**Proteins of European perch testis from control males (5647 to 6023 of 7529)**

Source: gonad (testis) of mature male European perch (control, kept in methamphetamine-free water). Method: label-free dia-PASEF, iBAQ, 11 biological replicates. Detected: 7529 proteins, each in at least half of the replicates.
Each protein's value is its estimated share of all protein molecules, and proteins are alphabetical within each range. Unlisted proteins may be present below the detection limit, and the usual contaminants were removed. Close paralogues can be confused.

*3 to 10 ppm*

| Gene or accession | Protein name |
| --- | --- |
| A0A484BYK3 | Mediator of RNA polymerase II transcription subunit 16 |
| A0A484BZD6 | phenylalanine 4-monooxygenase |
| A0A484BZE5 | Coiled-coil domain-containing protein 146 |
| A0A484C145 | folate gamma-glutamyl hydrolase |
| A0A484C1L9 | Arf-GAP with SH3 domain, ANK repeat and PH domain-containing protein 1 |
| A0A484C267 | WAPL domain-containing protein |
| A0A484C3A3 | Phosphoinositide phospholipase C |
| A0A484C3Q8 | Ig-like domain-containing protein |
| A0A484C4D1 | PHD-type domain-containing protein |
| A0A484C545 | Ribosomal protein S6 kinase |
| A0A484C591 | Uncharacterized protein |
| A0A484C7N7 | GYF domain-containing protein |
| A0A484C8B0 | Pseudouridine synthase I TruA alpha/beta domain-containing protein |
| A0A484CB06 | Membrane bound O-acyltransferase domain containing 2a |
| A0A484CBA9 | PH domain-containing protein |
| A0A484CBB7 | ArfGAP with SH3 domain, ankyrin repeat and PH domain 3 |
| A0A484CBH5 | Pleckstrin homology domain-containing family H member 1 |
| A0A484CBI2 | DNA (cytosine-5-)-methyltransferase |
| A0A484CBV7 | BZIP domain-containing protein |
| A0A484CBX7 | M-phase inducer phosphatase |
| A0A484CCP7 | Muscular LMNA-interacting protein |
| A0A484CCV9 | Dynactin subunit 1 |
| A0A484CDA5 | Mitogen-activated protein kinase kinase kinase kinase |
| A0A484CDF1 | non-specific serine/threonine protein kinase |
| A0A484CEM7 | Chromatin-remodeling ATPase INO80 |
| A0A484CF36 | CAP-Gly domain-containing protein |
| A0A484CGU6 | Adhesion G protein-coupled receptor L1 |
| A0A484CH68 | Methylcytosine dioxygenase TET |
| A0A484CI01 | ARID domain-containing protein |
| A0A484CJ04 | Calponin-homology (CH) domain-containing protein |
| A0A484CJW4 | Putative treble-clef zinc-finger domain-containing protein |
| A0A484CL32 | protein-tyrosine-phosphatase |
| A0A484CM12 | Myosin motor domain-containing protein |
| A0A484CM81 | Rap guanine nucleotide exchange factor 6 |
| A0A484CMR8 | Glucocorticoid receptor |
| A0A484CNJ8 | AKNA domain-containing protein |
| A0A484CP04 | dual-specificity kinase |
| A0A484CRW1 | G-protein coupled receptors family 3 profile domain-containing protein |
| A0A484CT92 | Immunoglobulin superfamily, member 9Bb |
| A0A484CTW5 | RB1-inducible coiled-coil protein 1 |
| A0A484CUP8 | RING-type domain-containing protein |
| A0A484CVT7 | Serine/arginine repetitive matrix protein 2-like |
| A0A484CW28 | Cyclin-like domain-containing protein |
| A0A484CW56 | ATP-dependent RNA helicase |
| A0A484CWQ5 | Rho-GAP domain-containing protein |
| A0A484CX88 | Cadherin domain-containing protein |
| A0A484CY14 | Gamma-tubulin complex component |
| A0A484CZ43 | Choline/carnitine acyltransferase domain-containing protein |
| A0A484CZV0 | Protein furry homolog-like |
| A0A484CZY7 | Fcf2 pre-rRNA processing C-terminal domain-containing protein |
| A0A484D0H4 | VWFA domain-containing protein |
| A0A484D0M9 | Ubiquitin carboxyl-terminal hydrolase |
| A0A484D123 | Origin recognition complex subunit 1 |
| A0A484D1Y5 | protein-serine/threonine phosphatase |
| A0A484D2A1 | Protein MON2 homolog |
| A0A484D2D9 | NAD(P)H oxidase (H2O2-forming) |
| A0A484D2I1 | Calponin-homology (CH) domain-containing protein |
| A0A484D2M6 | RFX-type winged-helix domain-containing protein |
| A0A484D3H2 | Laminin G domain-containing protein |
| A0A484D5G1 | Milk fat globule-EGF factor 8 protein b |
| A0A484D6D5 | Uncharacterized protein |
| A0A484D6X0 | E3 ubiquitin-protein ligase |
| A0A484D8Q9 | Myelin transcription factor 1 domain-containing protein |
| A0A484D9T2 | Ubiquitin carboxyl-terminal hydrolase |
| A0A484D9W1 | DH domain-containing protein |
| A0A484DA28 | Nephrin |
| A0A484DAB0 | PDZ domain-containing protein |
| A0A484DAV1 | AIG1-type G domain-containing protein |
| A0A484DB19 | Golgin A3 |
| A0A484DB37 | MAM domain-containing protein |
| A0A484DBV8 | CW-type domain-containing protein |
| A0A484DCF3 | Oxysterol-binding protein |
| A0A484DE99 | Putative WW-binding domain-containing protein |
| A0A484DF58 | Ribosomal protein eL8/eL30/eS12/Gadd45 domain-containing protein |
| A0A484DFF2 | KANL3/Tex30 alpha/beta hydrolase-like domain-containing protein |
| A0A484DG71 | urocanate hydratase |
| A0A484DH69 | ENTH domain-containing protein |
| A0A484DHF2 | Ig-like domain-containing protein |
| A0A484DK34 | Poly(A)-specific ribonuclease PARN |
| A0A484DKW0 | BCAS3 microtubule associated cell migration factor |
| A0A484DLC2 | Rho GTPase-activating protein 10 |
| A0A484DLF8 | Phosphoinositide 3-kinase regulatory subunit 5 |
| A0A484DLN1 | Chromo domain-containing protein |
| A0A484DLW9 | LRRCT domain-containing protein |
| A0A484DLX0 | DRBM domain-containing protein |
| A0A484DM09 | AAA+ ATPase domain-containing protein |
| A0A484DM21 | Regulating synaptic membrane exocytosis protein 1 |
| A0A484DP66 | RING-type E3 ubiquitin transferase |
| A0A6A5DNI9 | Zinc finger and BTB domain containing 47b |
| A0A6A5DNN3 | [histone H3]-trimethyl-L-lysine(4) demethylase |
| A0A6A5DPE6 | F-box domain-containing protein |
| A0A6A5DQE4 | FERM domain-containing protein |
| A0A6A5DSX4 | Wiskott-Aldrich syndrome protein family member |
| A0A6A5DU18 | TSP C-terminal domain-containing protein |
| A0A6A5DVH2 | Uncharacterized protein |
| A0A6A5DVJ1 | procollagen-lysine 5-dioxygenase |
| A0A6A5DVQ9 | Transferrin receptor protein 1 |
| A0A6A5DWC0 | Protein TANC2 |
| A0A6A5DXT0 | Membrane protein, palmitoylated 3a (MAGUK p55 subfamily member 3) |
| A0A6A5DXW4 | non-specific serine/threonine protein kinase |
| A0A6A5DY94 | FYVE-type domain-containing protein |
| A0A6A5DZG7 | CEP170 C-terminal domain-containing protein |
| A0A6A5DZX6 | Uncharacterized protein |
| A0A6A5E076 | Thrombospondin 2a |
| A0A6A5E184 | PKD domain-containing protein |
| A0A6A5E1T7 | Centrosome and spindle pole-associated protein 1 |
| A0A6A5E458 | Uncharacterized protein |
| A0A6A5E4Z9 | alanine transaminase |
| A0A6A5E545 | PDZ domain-containing protein |
| A0A6A5E602 | Fidgetin-like protein 1 |
| A0A6A5E671 | Fibroblast growth factor receptor 4 |
| A0A6A5E672 | 4-hydroxyphenylpyruvate dioxygenase |
| A0A6A5E6B7 | Cullin-5 |
| A0A6A5E6H2 | Integrin beta |
| A0A6A5E7H1 | Phospholipase |
| A0A6A5E8G8 | Intersectin-1 |
| A0A6A5E8K4 | EH domain-binding protein 1 |
| A0A6A5EAD5 | Double-stranded RNA-binding protein Staufen homolog 2 |
| A0A6A5EAM7 | Interferon-induced GTP-binding protein Mx |
| A0A6A5EAS6 | Platelet-derived growth factor receptor alpha |
| A0A6A5EBL4 | Unconventional myosin-IXa-like |
| A0A6A5EBP7 | Tumor necrosis factor receptor superfamily, member 21 |
| A0A6A5EC99 | DH domain-containing protein |
| A0A6A5ECM9 | LIM zinc-binding domain-containing protein |
| A0A6A5ECW2 | Protein FAM184A/B N-terminal domain-containing protein |
| A0A6A5ED33 | Protein kinase domain-containing protein |
| A0A6A5EDL2 | BAH domain-containing protein |
| A0A6A5EF72 | Fibronectin type-III domain-containing protein |
| A0A6A5EF93 | Microtubule-associated protein 1S |
| A0A6A5EFJ4 | MIF4G domain-containing protein |
| A0A6A5EGV9 | Netrin receptor UNC5 |
| A0A6A5EHN1 | SPIN-DOC-like zinc-finger domain-containing protein |
| A0A6A5EI47 | Rho-GAP domain-containing protein |
| A0A6A5EIG5 | Uncharacterized protein |
| A0A6A5EIN0 | Signal transducer and activator of transcription |
| A0A6A5EIR7 | Myb-binding protein 1A |
| A0A6A5ELY9 | Uncharacterized protein |
| A0A6A5EMQ8 | Symplekin |
| A0A6A5EMS0 | FERM domain-containing protein |
| A0A6A5ENA3 | SH3 domain-containing protein |
| A0A6A5ENI8 | non-specific serine/threonine protein kinase |
| A0A6A5ENU7 | Protein RIC1 homolog |
| A0A6A5EPP1 | Protein kinase C-binding protein 1 |
| A0A6A5EQB2 | non-specific serine/threonine protein kinase |
| A0A6A5EQK6 | Myosin motor domain-containing protein |
| A0A6A5EQS3 | C2H2-type domain-containing protein |
| A0A6A5ER56 | Rho guanine nucleotide exchange factor 12-like |
| A0A6A5ER88 | Protein kinase domain-containing protein |
| A0A6A5ERS8 | Collectin-12 |
| A0A6A5ET66 | Glutamate receptor |
| A0A6A5ET74 | RNA helicase |
| A0A6A5ETR5 | Cadherin domain-containing protein |
| A0A6A5ETU3 | SMP-LTD domain-containing protein |
| A0A6A5EUG9 | RING-type E3 ubiquitin transferase |
| A0A6A5EUL2 | SEC14-like protein 1 |
| A0A6A5EUT7 | Janus kinase and microtubule-interacting protein C-terminal domain-containing protein |
| A0A6A5EUZ6 | BTB domain-containing protein |
| A0A6A5EVF5 | Bromo domain-containing protein |
| A0A6A5EW03 | I/LWEQ domain-containing protein |
| A0A6A5EWL3 | Plastin-3 |
| A0A6A5EWW2 | Sema domain-containing protein |
| A0A6A5EX92 | RabBD domain-containing protein |
| A0A6A5EXC0 | Ral guanine nucleotide dissociation stimulator-like 1 |
| A0A6A5EXZ8 | C2H2-type domain-containing protein |
| A0A6A5EY01 | DNA polymerase subunit gamma-1 |
| A0A6A5EYX5 | Telomerase reverse transcriptase |
| A0A6A5EZ41 | Protein kinase domain-containing protein |
| A0A6A5EZ90 | Vitellogenin domain-containing protein |
| A0A6A5F0F9 | Oxysterol-binding protein |
| A0A6A5F0J6 | phosphatidylinositol-3,4,5-trisphosphate 5-phosphatase |
| A0A6A5F194 | Fibronectin |
| A0A6A5F1J8 | RGS domain-containing protein |
| A0A6A5F2N1 | DUF4683 domain-containing protein |
| A0A6A5F380 | Nucleoprotein TPR |
| A0A6A5F3K9 | Interferon-induced GTP-binding protein Mx |
| A0A6A5F4E0 | cGMP-dependent protein kinase |
| A0A6A5F4E6 | RING-type domain-containing protein |
| A0A6A5F4U2 | Helicase ATP-binding domain-containing protein |
| A0A6A5F4Y7 | BTB domain-containing protein |
| A0A6A5F667 | SH3 and multiple ankyrin repeat domains protein 3 |
| A0A6A5F691 | Serine/threonine-protein phosphatase 6 regulatory subunit 2 |
| A0A6A5F6K8 | Adhesion G protein-coupled receptor B1a |
| A0A6A5F6L9 | phosphatidylinositol-3-phosphatase |
| A0A6A5F6Q7 | RHD domain-containing protein |
| A0A6A5F6W8 | Fibronectin type-III domain-containing protein |
| A0A6A5F8P0 | Disks large homolog 1 |
| A0A6A5F8Q1 | Keratinocyte differentiation factor 1a |
| A0A6A5F947 | Phospholipid-transporting ATPase |
| A0A6A5F9B6 | Sfi1 spindle body domain-containing protein |
| A0A6A5FAD0 | CCR4-NOT transcription complex subunit 10 |
| A0A6A5FAP5 | FYVE-type domain-containing protein |
| A0A6A5FAV7 | DNA-directed RNA polymerase subunit beta |
| A0A6A5FB01 | Peptidase M12B domain-containing protein |
| A0A6A5FC97 | Aminopeptidase |
| A0A6A5FCW7 | Peptidase M12B domain-containing protein |
| A0A6A5FD48 | GRIP domain-containing protein |
| A0A6A5FDC9 | Structural maintenance of chromosomes protein |
| A0A6A5FDF0 | HTH La-type RNA-binding domain-containing protein |
| A0A6A5FE45 | Rab-GAP TBC domain-containing protein |
| A0A6A5FE93 | Groucho/TLE N-terminal Q-rich domain-containing protein |
| A0A6A5FED7 | Neogenin |
| A0A6A5FEI6 | Neural cell adhesion molecule L1 |
| A0A6A5FET8 | Sema domain-containing protein |
| A0A6A5FGA3 | Kinesin motor domain-containing protein |
| A0A6A5FGA5 | Hexokinase-1 |
| A0A6A5FGM2 | T-box domain-containing protein |
| A0A6A5FGW7 | GAR domain-containing protein |
| A0A6A5FHC6 | RNA helicase |
| A0A6A5FHN5 | Peptidase M12B domain-containing protein |
| A0A6A5FIG7 | Ras-GEF domain-containing protein |
| A0A6A5FJF8 | Protein kinase domain-containing protein |
| A0A6A5FJI4 | Contactin 3a, tandem duplicate 2 |
| A0A6A5FKT8 | Synaptotagmin-like protein 2 |
| A0A6A5FLL3 | Ion transport domain-containing protein |
| A0A6A5FMI8 | Mast/stem cell growth factor receptor |
| A0A6A5FNP4 | Phosphodiesterase |
| A0A6A5FNW8 | Kinesin motor domain-containing protein |
| A0A6A5FQA0 | Slit homolog 2 (Drosophila) |
| A0A6A5FQR7 | Microtubule-associated protein 9 |
| A0A6A5FR49 | receptor protein-tyrosine kinase |
| EPR50_G00019480 | Collagen type XVII alpha 1 chain |
| EPR50_G00021400 | Microtubule-associated tumor suppressor 1 homolog |
| EPR50_G00026620 | FISNA domain-containing protein |
| EPR50_G00030490 | Calpain catalytic domain-containing protein |
| EPR50_G00031250 | DH domain-containing protein |
| EPR50_G00040720 | Tubulin monoglycylase TTLL3 |
| EPR50_G00045710 | Amyloid beta precursor protein binding family A member 1 |
| EPR50_G00050930 | Calponin-homology (CH) domain-containing protein |
| EPR50_G00053950 | Fibrillar collagen NC1 domain-containing protein |
| EPR50_G00055830 | G-protein coupled receptors family 2 profile 2 domain-containing protein |
| EPR50_G00058200 | Anaphylatoxin-like domain-containing protein |
| EPR50_G00063980 | Cyclic nucleotide-binding domain-containing protein |
| EPR50_G00078360 | G-protein coupled receptors family 1 profile domain-containing protein |
| EPR50_G00082580 | Spermatogenesis-associated protein 2 PUB-like domain-containing protein |
| EPR50_G00083310 | A-kinase anchor protein 13-like |
| EPR50_G00084930 | C3H1-type domain-containing protein |
| EPR50_G00092160 | protein-tyrosine-phosphatase |
| EPR50_G00094880 | Laminin G domain-containing protein |
| EPR50_G00101920 | Tetratricopeptide SHNi-TPR domain-containing protein |
| EPR50_G00102830 | Rab-GAP TBC domain-containing protein |
| EPR50_G00103800 | Alpha-2-macroglobulin bait region domain-containing protein |
| EPR50_G00109370 | FH2 domain-containing protein |
| EPR50_G00113170 | Trichohyalin-like |
| EPR50_G00132480 | Fibronectin type-III domain-containing protein |
| EPR50_G00132690 | Laminin IV type A domain-containing protein |
| EPR50_G00133700 | Ig-like domain-containing protein |
| EPR50_G00145590 | BTB domain-containing protein |
| EPR50_G00150410 | PKD domain-containing protein |
| EPR50_G00151860 | RNA polymerase II subunit A C-terminal domain phosphatase |
| EPR50_G00151910 | Collagen IV NC1 domain-containing protein |
| EPR50_G00154760 | DNA topoisomerase |
| EPR50_G00154850 | BAH domain-containing protein |
| EPR50_G00159660 | MICAL-like protein 2 |
| EPR50_G00172720 | Myosin motor domain-containing protein |
| EPR50_G00176310 | PH domain-containing protein |
| EPR50_G00178770 | Sema domain-containing protein |
| EPR50_G00182740 | CSD domain-containing protein |
| EPR50_G00182850 | EF-hand domain-containing protein |
| EPR50_G00186230 | Mitogen-activated protein kinase-binding protein 1-like |
| EPR50_G00190450 | Calponin-homology (CH) domain-containing protein |
| EPR50_G00191120 | Centromere protein J C-terminal domain-containing protein |
| EPR50_G00192250 | Uncharacterized protein |
| EPR50_G00193490 | Complement factor I |
| EPR50_G00198430 | Sema domain-containing protein |
| EPR50_G00200270 | Ankyrin-2 |
| EPR50_G00201190 | PHD-type domain-containing protein |
| EPR50_G00212830 | poly(ADP-ribose) glycohydrolase |
| EPR50_G00214400 | LsmAD domain-containing protein |
| EPR50_G00222360 | Armadillo repeat-containing domain-containing protein |
| EPR50_G00224580 | BHLH domain-containing protein |
| EPR50_G00226750 | SSD domain-containing protein |
| EPR50_G00227450 | SAM domain-containing protein |
| EPR50_G00229430 | Sema domain-containing protein |
| EPR50_G00230420 | Golgin B1 |
| EPR50_G00233080 | Poly [ADP-ribose] polymerase |
| EPR50_G00234230 | Podocalyxin |
| EPR50_G00236730 | Uncharacterized protein |
| EPR50_G00241370 | Thrombospondin-like N-terminal domain-containing protein |
| EPR50_G00243590 | DUF6729 domain-containing protein |
| EPR50_G00244000 | Striatin N-terminal domain-containing protein |
| PFLUV_G00001180 | Delta-like protein |
| PFLUV_G00002330 | tRNA pseudouridine(55) synthase |
| PFLUV_G00002790 | Myomesin 2a |
| PFLUV_G00004460 | Fibrillar collagen NC1 domain-containing protein |
| PFLUV_G00005530 | Uncharacterized protein |
| PFLUV_G00008360 | Glutamate receptor |
| PFLUV_G00014110 | Matrin-type domain-containing protein |
| PFLUV_G00017330 | non-specific serine/threonine protein kinase |
| PFLUV_G00020420 | Protein NPAT C-terminal domain-containing protein |
| PFLUV_G00021370 | DH domain-containing protein |
| PFLUV_G00023570 | G-protein coupled receptors family 3 profile domain-containing protein |
| PFLUV_G00024800 | Protocadherin Fat 4-like |
| PFLUV_G00039000 | Fibulin-2 |
| PFLUV_G00040090 | Death-inducer obliterator 1 |
| PFLUV_G00040420 | Inter-alpha-trypsin inhibitor heavy chain H3 |
| PFLUV_G00040830 | SCA7 domain-containing protein |
| PFLUV_G00048160 | Rap-GAP domain-containing protein |
| PFLUV_G00053660 | Inter-alpha-trypsin inhibitor heavy chain family member 6 |
| PFLUV_G00054520 | Rho-GAP domain-containing protein |
| PFLUV_G00061140 | Rad4 beta-hairpin domain-containing protein |
| PFLUV_G00064190 | GRIP1-associated protein 1 |
| PFLUV_G00065740 | Downstream neighbor of SON |
| PFLUV_G00065950 | PDZ domain-containing protein |
| PFLUV_G00079830 | non-specific serine/threonine protein kinase |
| PFLUV_G00084920 | Nibrin |
| PFLUV_G00091930 | Uncharacterized protein |
| PFLUV_G00092340 | Alpha-2-macroglobulin bait region domain-containing protein |
| PFLUV_G00098200 | Uncharacterized protein |
| PFLUV_G00106310 | RNA uridylyltransferase |
| PFLUV_G00106380 | Ubiquitin carboxyl-terminal hydrolase CYLD |
| PFLUV_G00107750 | DOCKER domain-containing protein |
| PFLUV_G00108650 | Zinc-ribbon domain-containing protein |
| PFLUV_G00115170 | Ig-like domain-containing protein |
| PFLUV_G00120570 | G protein-regulated inducer of neurite outgrowth C-terminal domain-containing protein |
| PFLUV_G00126260 | EGF-like domain-containing protein |
| PFLUV_G00126950 | RRM domain-containing protein |
| PFLUV_G00127570 | C2H2-type domain-containing protein |
| PFLUV_G00128470 | Disabled homolog 2-interacting protein C-terminal domain-containing protein |
| PFLUV_G00134310 | Macrophage mannose receptor 1-like |
| PFLUV_G00134640 | Protein THEM6 |
| PFLUV_G00135740 | Cadherin domain-containing protein |
| PFLUV_G00138340 | HP domain-containing protein |
| PFLUV_G00139580 | Phosphodiesterase |
| PFLUV_G00140080 | DNA polymerase delta subunit 3 |
| PFLUV_G00140410 | PDZ domain-containing protein |
| PFLUV_G00141240 | Uncharacterized protein |
| PFLUV_G00146000 | Integrase catalytic domain-containing protein |
| PFLUV_G00146890 | AF4/FMR2 C-terminal homology domain-containing protein |
| PFLUV_G00148440 | Chromo domain-containing protein |
| PFLUV_G00150110 | SH3 domain-containing protein |
| PFLUV_G00150770 | receptor protein serine/threonine kinase |
| PFLUV_G00153920 | Adhesion G protein-coupled receptor B2 |
| PFLUV_G00156540 | C2H2-type domain-containing protein |
| PFLUV_G00159940 | C2H2-type domain-containing protein |
| PFLUV_G00171150 | B30.2/SPRY domain-containing protein |
| PFLUV_G00172940 | PHD-type domain-containing protein |
| PFLUV_G00174020 | Uncharacterized protein |
| PFLUV_G00174770 | DNA 3'-5' helicase |
| PFLUV_G00177270 | BAH domain-containing protein |
| PFLUV_G00179710 | Mannose receptor, C type 2 |
| PFLUV_G00185920 | CID domain-containing protein |
| PFLUV_G00192480 | CCDC66 domain-containing protein |
| PFLUV_G00197230 | UDENN domain-containing protein |
| PFLUV_G00198980 | Taperin |
| PFLUV_G00199410 | Uncharacterized protein |
| PFLUV_G00199890 | Laminin G domain-containing protein |
| PFLUV_G00203980 | Protein phosphatase 1 regulatory subunit 26 N-terminal domain-containing protein |
| PFLUV_G00207860 | SEFIR domain-containing protein |
| PFLUV_G00213350 | Poly [ADP-ribose] polymerase |
| PFLUV_G00214710 | Uncharacterized protein |
| PFLUV_G00216240 | Nuclear receptor coactivator 1 |
| PFLUV_G00217430 | Protein kinase domain-containing protein |
| PFLUV_G00217630 | DH domain-containing protein |
| PFLUV_G00218130 | Myosin heavy chain 6 |
| PFLUV_G00220060 | ATP synthase-coupling factor 6, mitochondrial |
| PFLUV_G00223000 | Sema domain-containing protein |
| PFLUV_G00226540 | G-protein coupled receptors family 2 profile 2 domain-containing protein |
| PFLUV_G00230280 | C2H2-type domain-containing protein |
| PFLUV_G00230490 | V-SNARE coiled-coil homology domain-containing protein |
| PFLUV_G00231880 | Uncharacterized protein |
| PFLUV_G00242020 | Peptidase M12B domain-containing protein |
| PFLUV_G00243820 | LsmAD domain-containing protein |
| PFLUV_G00243970 | Tantalus-like domain-containing protein |
| PFLUV_G00244020 | VWFA domain-containing protein |
| PFLUV_G00244120 | TRPM SLOG domain-containing protein |
| PFLUV_G00248730 | FH2 domain-containing protein |
| PFLUV_G00251840 | Rho guanine nucleotide exchange factor 4 |
| PFLUV_G00254330 | Ig-like domain-containing protein |
| PFLUV_G00259650 | C2H2-type domain-containing protein |
| PFLUV_G00260110 | Uncharacterized protein |
| PFLUV_G00264940 | WH1 domain-containing protein |
| PFLUV_G00268180 | LEM domain-containing protein |
| PFLUV_G00268410 | Pleckstrin homology domain-containing protein |
| PFLUV_G00269660 | Retinitis pigmentosa GTPase regulator b |
| PFLUV_G00273210 | Cyclic nucleotide-binding domain-containing protein |
| PFLUV_G00274180 | Calponin-homology (CH) domain-containing protein |
| PFLUV_G00276520 | Thrombospondin-like N-terminal domain-containing protein |